## NVIE_018980 – Putative NAD-dependent alcohol dehydrogenase, Nitrososphaera viennensis

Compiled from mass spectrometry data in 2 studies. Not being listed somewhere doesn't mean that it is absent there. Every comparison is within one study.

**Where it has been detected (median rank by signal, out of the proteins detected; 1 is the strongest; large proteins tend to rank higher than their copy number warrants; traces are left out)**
* cultured cells  #320 of 1100 (2 studies, 170 to 470)

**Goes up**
* 0.1 mM vs 2 mM inorganic carbon, with catalase [Nitrososphaera viennensis strain EN76 cultures]: 21× (n=9)
* 0.25 mM vs 2 mM inorganic carbon, with catalase [Nitrososphaera viennensis strain EN76 cultures]: 16× (n=5)
* 0.75 mM vs 2 mM inorganic carbon, with catalase [Nitrososphaera viennensis strain EN76 cultures]: 7.1× (n=5)